D2hgdh (D-2-hydroxyglutarate dehydrogenase, mitochondrial), Mus musculus [Q8CIM3]

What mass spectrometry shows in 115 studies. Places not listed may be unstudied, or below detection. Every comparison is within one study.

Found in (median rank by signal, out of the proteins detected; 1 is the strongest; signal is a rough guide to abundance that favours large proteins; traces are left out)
• heart infarct border zone	#580 of 2900 (1 study)
• gonadal adipose tissue	#1300 of 6400 (1 study)
• subcutaneous white adipose tissue	#1300 of 6100 (1 study)
• stomach	#1600 of 7100 (1 study)
• rectus femoris muscle	#1100 of 2700 (1 study)
• diaphragm	#1700 of 6100 (1 study)
• gastrocnemius muscle	#1300 of 3100 (2 studies, 1200 to 1300)
• heart	#1400 of 4000 (12 studies, middle half 710 to 3200)
• brain endothelial cells	#1600 of 4300 (1 study)
• lacrimal gland	#940 of 1500 (1 study)
• N9 microglia	#2200 of 6300 (1 study)
• large intestine	#2400 of 7300 (1 study)
• C2C12 myotubes	#2100 of 5300 (2 studies, 1900 to 2200)
• kidney glomerulus	#2700 of 8800 (1 study)
• small intestine	#2100 of 5200 (1 study)
• hepatoma cells	#2700 of 8600 (1 study)
• iKras PDAC cells	#2100 of 5100 (1 study)
• Hepa 1-6 cells	#2700 of 7800 (1 study)
• NCU10K cells	#1900 of 3600 (1 study)
• fetal liver HSPCs	#2000 of 3800 (1 study)
• pancreatic islets	#2400 of 5600 (2 studies, 1700 to 3200)
• cardiomyocytes	#2500 of 5800 (2 studies)
• Y1 cells	#2000 of 3400 (1 study)
• C2C12 cells	#3000 of 7200 (1 study)
• left atrium	#2600 of 5300 (2 studies, 2200 to 2900)
• AML12 cells	#2700 of 5800 (2 studies, 2200 to 3200)
• skeletal muscle	#2800 of 6100 (2 studies, 1200 to 4400)
• astrocytes	#2900 of 6200 (1 study)
• kidney	#2800 of 5800 (10 studies, middle half 2300 to 3700)
• right atrium	#2900 of 5500 (2 studies, 2800 to 2900)
• brown adipose tissue	#2700 of 4600 (5 studies, 890 to 3200)
• testis	#3300 of 7200 (1 study)
• oocytes	#2700 of 4800 (2 studies, 1800 to 3700)
• right ventricle	#2900 of 4900 (3 studies, 2200 to 3000)
• colon epithelial cells	#3700 of 7700 (1 study)
• IMG microglial cells	#3800 of 7700 (2 studies, 3100 to 4400)
• left ventricle	#3000 of 4900 (4 studies, 2300 to 3500)
• bone marrow	#3400 of 6200 (1 study)
• lung	#3500 of 6400 (2 studies, 3100 to 3900)
• fibroblasts	#3900 of 7900 (1 study)
• cortex	#2900 of 4200 (1 study)
• hippocampus	#3700 of 6600 (1 study)
• striatum	#4300 of 8800 (1 study)
• embryonic stem cells	#3800 of 6800 (3 studies, 2100 to 4500)
• neuroblastoma tumor	#4300 of 8200 (2 studies, 4200 to 4400)
• liver	#3900 of 6400 (23 studies, middle half 2200 to 4400)
• prefrontal cortex	#3500 of 5100 (1 study)
• B cells	#4400 of 7500 (1 study)
• kidney tubules	#4100 of 6600 (1 study)
• mini-oocytes	#4000 of 6000 (1 study)
• bEnd.3 cells	#3900 of 5600 (1 study)
• LM3 cells	#4000 of 5800 (1 study)
• microglia	#4300 of 6200 (1 study)
• visceral adipose tissue	#5700 of 8700 (1 study)
• subcutaneous adipose tissue	#5700 of 8700 (1 study)

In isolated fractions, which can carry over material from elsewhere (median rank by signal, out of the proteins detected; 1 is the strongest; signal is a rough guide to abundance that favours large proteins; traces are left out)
• mesothelial cells, membranes	#450 of 6000 (1 study)
• small intestinal epithelial cells, membranes	#1300 of 6400 (1 study)

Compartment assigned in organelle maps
• mitochondrion	E14TG2a cells

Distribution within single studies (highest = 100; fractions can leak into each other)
• heart 100, kidney 46, subcutaneous white adipose tissue 40, liver 39, down to bone marrow 9
• fractions of 4T1 cells: blebbisomes 100, 2800 g pellet 98, motile vesicles 24, large extracellular vesicles 23, down to small extracellular vesicles 5

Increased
• mouse Ba/F3 cells expressing FLT3-ITD with the insertion in the juxtamembrane domain; quizartinib (24 h) vs untreated: 1.6-fold (n=4)
• FACS-sorted blood progenitor cells from mice; GATA-2 -77 enhancer mutant vs wild type: 1.9-fold (n=3)
• inflammatory monocytes isolated from bone marrow of mice; St8sia4 knockout vs wild type: quantified only in St8sia4 KO (n=4)
• cerebellar synaptosomes of postnatal day 14 mice; Cstb knockout vs wild type: 3.1-fold (n=5)
• mouse EPP2 pancreatic cancer cells with doxycycline-induced Cas9; 50 nM rapamycin (40 h) vs DMSO in Elp3 knockout cells: 1.7-fold (n=5)
• mouse embryonic stem cell-derived gastruloids; 120 h vs 0 h: 1.8-fold (n=3)
• heart tissue of mice; heterozygous Chchd10 mutant knock-in vs wild type: 1.4-fold (n=4)
• ultrapure mitochondria isolated from liver of adult male C57BL/6N mice on a chow diet; IMT vs vehicle, both on a chow diet: 2.8-fold (n=3)
• ultrapure mitochondria isolated from liver of adult male C57BL/6N mice on a high-fat diet; IMT vs vehicle, both on a high-fat diet: 3-fold (n=3)
• liver of mice; liver-specific Lonp1 knockout vs wild type: 5.5-fold (n=3)
• subcutaneous white adipose tissue of male C57BL/6J mice; cold (5 °C) vs thermoneutral (30 °C), 3 weeks: 2.2-fold (n=5)

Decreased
• membrane fraction of bone marrow cells from INR leukemic mice co-cultured with bone marrow endothelial cells; Compound 27 Elovl1 inhibitor (7 days) vs vehicle: 1.7-fold (n=3)
• interscapular brown adipose tissue of mice; high-fat diet vs normal chow diet: 2.3-fold (n=4)
• decellularized extracellular matrix of colon from mice; DSS colitis day 10 vs healthy: 3.9-fold (n=5)
• decellularized extracellular matrix of colon from mice; DSS colitis day 80 vs healthy: 4.2-fold (n=5)
• EpCAM+ colonic epithelial cells sorted from distal colon of C57BL/6 mice; wild-type C. rodentium-attached cells (6 dpi) vs uninfected: 1.5-fold (n=3)
• EpCAM+ colonic epithelial cells sorted from distal colon of C57BL/6 mice; CRM12 C. rodentium-attached cells (6 dpi) vs uninfected: 1.4-fold (n=3)
• epididymal visceral white adipose tissue of mice; 4 weeks high-fat diet then 4 weeks chow vs 8 weeks regular chow: 4.1-fold (n=5)
• gastrocnemius muscle of adult male mice; COX10 knockout vs wild type: 2.9-fold (n=3)
• ultrapure mitochondria isolated from hearts of 11-week-old mice; Ssbp1 knockout vs control: 2.6-fold (n=5)
• ultrapure mitochondria isolated from hearts of 17-week-old mice; Ssbp1 knockout vs control: 11-fold (n=5)
• Percoll-purified mitochondria from hearts of mice; Mterf4 knockout vs control: 2.5-fold (n=4)
• immortalized adult-derived mouse microglial (IMG) cells; LPS (24 h) vs untreated, in wild type cells: 1.7-fold (n=3)
• immortalized adult-derived mouse microglial (IMG) cells; LPS (24 h) vs untreated, in Kdm5b knockout cells: 1.5-fold (n=3)
• left ventricle of adult mice; chronic hypoxia added to high-fat diet and L-NAME vs high-fat diet and L-NAME alone: 1.8-fold (n=5)
• liver of BALB/c nude mice; SEKI melanoma xenograft cachexia vs tumour-free controls, females: 1.4-fold (n=2)
• right ventricle of mice; Pkp2 conditional knockout vs control: 1.5-fold (n=5)

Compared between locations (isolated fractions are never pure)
• Mus musculus mitochondria; heart vs brown adipose tissue: 2.4-fold higher (n=5)